**PGLYRP2 Peptidoglycan recognition protein 2, Macaca mulatta**

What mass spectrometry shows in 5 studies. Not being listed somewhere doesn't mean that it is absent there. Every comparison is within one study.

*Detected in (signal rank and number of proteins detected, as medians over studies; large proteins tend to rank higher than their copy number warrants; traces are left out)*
- cerebrospinal fluid: no. 160 of 750 (1 study)
- femoral vein: no. 740 of 3300 (1 study)
- aortic arch: no. 1100 of 4800 (1 study)
- seminal plasma: no. 700 of 1600 (1 study)
- carotid artery: no. 1200 of 4500 (1 study)
- uterus: no. 1300 of 4800 (1 study)
- femoral artery: no. 1200 of 3500 (1 study)
- ovary: no. 1400 of 4400 (1 study)
- thyroid gland: no. 1600 of 5000 (1 study)
- cecum: no. 1900 of 6500 (1 study)
- lung: no. 1900 of 6200 (1 study)
- skin of back: no. 1900 of 5300 (1 study)
- fallopian tube: no. 2200 of 6400 (1 study)
- ileocecum: no. 2300 of 5300 (1 study)
- adrenal gland: no. 2700 of 7100 (1 study)
- liver: no. 2400 of 4900 (1 study)
- facial skin: no. 2000 of 3400 (1 study)
- kidney: no. 2800 of 5900 (1 study)
- stomach: no. 3200 of 6600 (1 study)
- pituitary gland: no. 3500 of 7200 (1 study)
- pancreas: no. 3300 of 5300 (1 study)
- thymus: no. 3900 of 6800 (1 study)
- spleen: no. 4100 of 6400 (1 study)

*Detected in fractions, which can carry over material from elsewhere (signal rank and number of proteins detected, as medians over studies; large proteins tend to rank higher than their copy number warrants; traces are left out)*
- blood plasma, depleted of abundant proteins: no. 75 of 300 (1 study)
- amniotic fluid, depleted of abundant proteins: no. 170 of 1300 (1 study)